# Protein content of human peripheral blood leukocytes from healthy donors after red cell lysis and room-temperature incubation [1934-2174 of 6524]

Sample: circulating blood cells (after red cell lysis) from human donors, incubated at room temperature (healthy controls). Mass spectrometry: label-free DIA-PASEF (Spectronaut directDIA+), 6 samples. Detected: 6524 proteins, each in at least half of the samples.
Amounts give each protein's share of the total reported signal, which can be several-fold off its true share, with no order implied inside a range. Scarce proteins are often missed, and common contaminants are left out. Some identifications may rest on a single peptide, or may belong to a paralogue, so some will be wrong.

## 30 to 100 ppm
- AAMDC – Mth938 domain-containing protein
- ABCF1 – ATP-binding cassette sub-family F member 1
- ACO1 – Cytoplasmic aconitate hydratase
- AGAP2 – Arf-GAP with GTPase, ANK repeat and PH domain-containing protein 2
- AGK – Acylglycerol kinase, mitochondrial
- AGPS – Alkyldihydroxyacetonephosphate synthase, peroxisomal
- ALDH3A2 – Aldehyde dehydrogenase family 3 member A2
- ANKRD22 – Ankyrin repeat domain-containing protein 22
- AOAH – Acyloxyacyl hydrolase
- APIP – Methylthioribulose-1-phosphate dehydratase
- APOA4 – Apolipoprotein A-IV
- ARHGAP18 – Rho GTPase-activating protein 18
- ARHGAP27 – Rho GTPase-activating protein 27
- ARMT1 – Damage-control phosphatase ARMT1
- ATOX1 – Copper transport protein ATOX1
- ATP2B1 – Plasma membrane calcium-transporting ATPase 1
- ATP2B4 – Plasma membrane calcium-transporting ATPase 4
- ATP6AP1 – V-type proton ATPase subunit S1
- BCL2L13 – Bcl-2-like protein 13
- BICD2 – Protein bicaudal D homolog 2
- BUD31 – Protein BUD31 homolog
- C11orf68 – UPF0696 protein C11orf68
- CD74 – HLA class II histocompatibility antigen gamma chain
- CDC5L – Cell division cycle 5-like protein
- CDK11B – Cyclin-dependent kinase 11B
- CDK5RAP3 – CDK5 regulatory subunit-associated protein 3
- CERT1 – Ceramide transfer protein
- CFD – Complement factor D
- CHCHD2 – Coiled-coil-helix-coiled-coil-helix domain-containing protein 2
- CHMP1B – Charged multivesicular body protein 1b
- CIAO1 – Probable cytosolic iron-sulfur protein assembly protein CIAO1
- CIAO2A – Cytosolic iron-sulfur assembly component 2A
- CIAPIN1 – Anamorsin
- COASY – Bifunctional coenzyme A synthase
- COPS3 – COP9 signalosome complex subunit 3
- CST7 – Cystatin-F
- CSTF2 – Cleavage stimulation factor subunit 2
- CTPS1 – CTP synthase 1
- CUL2 – Cullin-2
- CXCR1 – C-X-C chemokine receptor type 1
- CYLD – Ubiquitin carboxyl-terminal hydrolase CYLD
- DAGLB – Diacylglycerol lipase-beta
- DARS2 – Aspartate--tRNA ligase, mitochondrial
- DCTPP1 – dCTP pyrophosphatase 1
- DDAH2 – Putative hydrolase DDAH2
- DIABLO – Diablo IAP-binding mitochondrial protein
- DNAJA1 – DnaJ homolog subfamily A member 1
- DNAJC9 – DnaJ homolog subfamily C member 9
- DOK2 – Docking protein 2
- DPP4 – Dipeptidyl peptidase 4
- DRG1 – Developmentally-regulated GTP-binding protein 1
- DUSP23 – Dual specificity protein phosphatase 23
- DYNC1LI1 – Cytoplasmic dynein 1 light intermediate chain 1
- EBP – 3-beta-hydroxysteroid-Delta(8),Delta(7)-isomerase
- EIF2B1 – Translation initiation factor eIF2B subunit alpha
- EIF3M – Eukaryotic translation initiation factor 3 subunit M
- EMC1 – ER membrane protein complex subunit 1
- EMILIN1 – EMILIN-1
- ERMP1 – Endoplasmic reticulum metallopeptidase 1
- EXOC1 – Exocyst complex component 1
- EXOC7 – Exocyst complex component 7
- FKBP15 – FK506-binding protein 15
- FLNB – Filamin-B
- FN1 – Fibronectin
- FTH1 – Ferritin heavy chain
- FUNDC2 – FUN14 domain-containing protein 2
- FXN – Frataxin, mitochondrial
- GABARAPL1 – Gamma-aminobutyric acid receptor-associated protein-like 1
- GAK – Cyclin-G-associated kinase
- GALT – Galactose-1-phosphate uridylyltransferase
- GBF1 – Golgi-specific brefeldin A-resistance guanine nucleotide exchange factor 1
- GLYR1 – Cytokine-like nuclear factor N-PAC
- GOLGA7 – Golgin subfamily A member 7
- GP6 – Platelet glycoprotein VI
- GPCPD1 – Glycerophosphocholine phosphodiesterase GPCPD1
- GPSM3 – G-protein-signaling modulator 3
- GTPBP1 – GTP-binding protein 1
- GZMB – Granzyme B
- H2AC20/H2AC18 – Histone H2A type 2-C
- HARS2 – Histidine--tRNA ligase, mitochondrial
- HERC4 – Probable E3 ubiquitin-protein ligase HERC4
- HIP1 – Huntingtin-interacting protein 1
- HNRNPDL – Heterogeneous nuclear ribonucleoprotein D-like
- HNRNPF – Heterogeneous nuclear ribonucleoprotein F
- HOOK3 – Protein Hook homolog 3
- HSBP1 – Heat shock factor-binding protein 1
- IGKV3D-11/IGKV3-11 – Immunoglobulin kappa variable 3D-11
- IKBKG – NF-kappa-B essential modulator
- IRAG2 – Inositol 1,4,5-triphosphate receptor associated 2
- ITIH4 – Inter-alpha-trypsin inhibitor heavy chain H4
- IVD – Isovaleryl-CoA dehydrogenase, mitochondrial
- KALRN – Kalirin
- KNG1 – Kininogen-1
- KPNA6 – Importin subunit alpha-7
- LARS1 – Leucine--tRNA ligase, cytoplasmic
- LCMT1 – Leucine carboxyl methyltransferase 1
- LDHAL6A – L-lactate dehydrogenase A-like 6A
- LIG3 – DNA ligase 3
- LONP1 – Lon protease homolog, mitochondrial
- LRBA – Lipopolysaccharide-responsive and beige-like anchor protein
- LYPLAL1 – Lysophospholipase-like protein 1
- MACROD1 – ADP-ribose glycohydrolase MACROD1
- MANBA – Beta-mannosidase
- MARK2 – Serine/threonine-protein kinase MARK2
- MATCAP1 – Microtubule-associated tyrosine carboxypeptidase 1
- MAX – Protein max
- MYLK – Myosin light chain kinase, smooth muscle
- MYO9B – Unconventional myosin-IXb
- NAA10 – N-alpha-acetyltransferase 10
- NAGA – Alpha-N-acetylgalactosaminidase
- NAT2 – Arylamine N-acetyltransferase 2
- NAXE – NAD(P)H-hydrate epimerase
- NCBP1 – Nuclear cap-binding protein subunit 1
- NCK2 – Cytoplasmic protein NCK2
- NCOA7 – Nuclear receptor coactivator 7
- NDUFA10 – NADH dehydrogenase [ubiquinone] 1 alpha subcomplex subunit 10, mitochondrial
- NDUFA13 – NADH dehydrogenase [ubiquinone] 1 alpha subcomplex subunit 13
- NDUFS3 – NADH dehydrogenase [ubiquinone] iron-sulfur protein 3, mitochondrial
- NEXN – Nexilin
- NOC3L – Nucleolar complex protein 3 homolog
- NOP56 – Nucleolar protein 56
- NRBP1 – Nuclear receptor-binding protein
- NUP133 – Nuclear pore complex protein Nup133
- NUP88 – Nuclear pore complex protein Nup88
- NUP98 – Nuclear pore complex protein Nup98-Nup96
- NUTF2 – Nuclear transport factor 2
- OCRL – Inositol polyphosphate 5-phosphatase OCRL
- OSBP – Oxysterol-binding protein 1
- PACS1 – Phosphofurin acidic cluster sorting protein 1
- PAFAH1B2 – Platelet-activating factor acetylhydrolase IB subunit alpha2
- PARP10 – Protein mono-ADP-ribosyltransferase PARP10
- PBXIP1 – Pre-B-cell leukemia transcription factor-interacting protein 1
- PCYT1A – Choline-phosphate cytidylyltransferase A
- PDE12 – 2',5'-phosphodiesterase 12
- PDE4DIP – Phosphodiesterase 4D interacting protein
- PDIA5 – Protein disulfide-isomerase A5
- PDPK1 – 3-phosphoinositide-dependent protein kinase 1
- PDS5A – Sister chromatid cohesion protein PDS5 homolog A
- PDS5B – Sister chromatid cohesion protein PDS5 homolog B
- PFKFB2 – 6-phosphofructo-2-kinase/fructose-2,6-bisphosphatase 2
- PFKM – ATP-dependent 6-phosphofructokinase, muscle type
- PGGT1B – Geranylgeranyl transferase type-1 subunit beta
- PHKB – Phosphorylase b kinase regulatory subunit beta
- PIN4 – Peptidyl-prolyl cis-trans isomerase NIMA-interacting 4
- PIP4K2C – Phosphatidylinositol 5-phosphate 4-kinase type-2 gamma
- PLAUR – Urokinase plasminogen activator surface receptor
- PLXNC1 – Plexin-C1
- PMPCA – Mitochondrial-processing peptidase subunit alpha
- PNKP – Bifunctional polynucleotide phosphatase/kinase
- POR – NADPH--cytochrome P450 reductase
- PPCS – Phosphopantothenate--cysteine ligase
- PPP1R18 – Phostensin
- PPP1R9B – Neurabin-2
- PPP3CB – Serine/threonine-protein phosphatase 2B catalytic subunit beta isoform
- PREB – Guanine nucleotide-exchange factor SEC12
- PRF1 – Perforin-1
- PRKCQ – Protein kinase C theta type
- PRPF4 – U4/U6 small nuclear ribonucleoprotein Prp4
- PRPSAP1 – Phosphoribosyl pyrophosphate synthase-associated protein 1
- PSMB7 – Proteasome subunit beta type-7
- PTK2B – Protein-tyrosine kinase 2-beta
- PTMS – Parathymosin
- RAB19 – Ras-related protein Rab-19
- RAB3A – Ras-related protein Rab-3A
- RAB5A – Ras-related protein Rab-5A
- RAB8A – Ras-related protein Rab-8A
- RABGGTA – Geranylgeranyl transferase type-2 subunit alpha
- RABIF – Guanine nucleotide exchange factor MSS4
- RAD50 – DNA repair protein RAD50
- RALGAPA2 – Ral GTPase-activating protein subunit alpha-2
- RAP1GDS1 – Rap1 GTPase-GDP dissociation stimulator 1
- RAP2B – Ras-related protein Rap-2b
- RASA3 – Ras GTPase-activating protein 3
- RBBP7 – Histone-binding protein RBBP7
- RBBP9 – Serine hydrolase RBBP9
- RBM25 – RNA-binding protein 25
- RCOR1 – REST corepressor 1
- RFLNB – Refilin-B
- RNASEK – Ribonuclease K
- RPA3 – Replication protein A 14 kDa subunit
- RPL38 – Large ribosomal subunit protein eL38
- RPS6KA1 – Ribosomal protein S6 kinase alpha-1
- S1PR4 – Sphingosine 1-phosphate receptor 4
- SAP30BP – SAP30-binding protein
- SCPEP1 – Retinoid-inducible serine carboxypeptidase
- SCRN1 – Secernin-1
- SCYL2 – SCY1-like protein 2
- SDF2L1 – Stromal cell-derived factor 2-like protein 1
- SEC23IP – SEC23-interacting protein
- SEC61A1 – Protein transport protein Sec61 subunit alpha isoform 1
- SEMA4A – Semaphorin-4A
- SERPINB8 – Serpin B8
- SF3A2 – Splicing factor 3A subunit 2
- SGTB – Small glutamine-rich tetratricopeptide repeat-containing protein beta
- SLC25A11 – Mitochondrial 2-oxoglutarate/malate carrier protein
- SLCO4C1 – Solute carrier organic anion transporter family member 4C1
- SMARCA1 – SWI/SNF-related matrix-associated actin-dependent regulator of chromatin subfamily A member 1
- SMARCA2 – SWI/SNF-related matrix-associated actin-dependent regulator of chromatin subfamily A member 2
- SNAP29 – Synaptosomal-associated protein 29
- SNCA – Alpha-synuclein
- SNRPB/SNRPN – Small nuclear ribonucleoprotein-associated proteins B and B'
- SNRPD1 – Small nuclear ribonucleoprotein Sm D1
- SNTB1 – Beta-1-syntrophin
- SNX17 – Sorting nexin-17
- SNX2 – Sorting nexin-2
- SPTLC1 – Serine palmitoyltransferase 1
- SRP72 – Signal recognition particle subunit SRP72
- SRPRA – Signal recognition particle receptor subunit alpha
- SSH3 – Protein phosphatase Slingshot homolog 3
- STAG2 – Cohesin subunit SA-2
- SYTL4 – Synaptotagmin-like protein 4
- TARS3 – Threonine--tRNA ligase 2, cytoplasmic
- TBC1D5 – TBC1 domain family member 5
- TBL1XR1 – F-box-like/WD repeat-containing protein TBL1XR1
- TECR – Very-long-chain enoyl-CoA reductase
- TGFB1 – Transforming growth factor beta-1 proprotein
- THEMIS2 – Protein THEMIS2
- THYN1 – Thymocyte nuclear protein 1
- TIMM9 – Mitochondrial import inner membrane translocase subunit Tim9
- TIPRL – TIP41-like protein
- TLR8 – Toll-like receptor 8
- TMED4 – Transmembrane emp24 domain-containing protein 4
- TMT1A – Thiol S-methyltransferase TMT1A
- TNFAIP8 – Tumor necrosis factor alpha-induced protein 8
- TOM1 – Target of Myb1 membrane trafficking protein
- TOM1L2 – TOM1-like protein 2
- TOR1A – Torsin-1A
- TP53I11 – Tumor protein p53-inducible protein 11
- TPM2 – Beta tropomyosin isoform
- TSC22D4 – TSC22 domain family protein 4
- TSG101 – Tumor susceptibility gene 101 protein
- UBASH3B – Ubiquitin-associated and SH3 domain-containing protein B
- UNC45A – Protein unc-45 homolog A
- UROD – Uroporphyrinogen decarboxylase
- USP47 – Ubiquitin carboxyl-terminal hydrolase 47
- VAMP2 – Vesicle-associated membrane protein 2
- VCAN – Versican core protein
- VTN – Vitronectin
- WDR48 – WD repeat-containing protein 48
- XRN2 – 5'-3' exoribonuclease 2
- ZAP70 – Tyrosine-protein kinase ZAP-70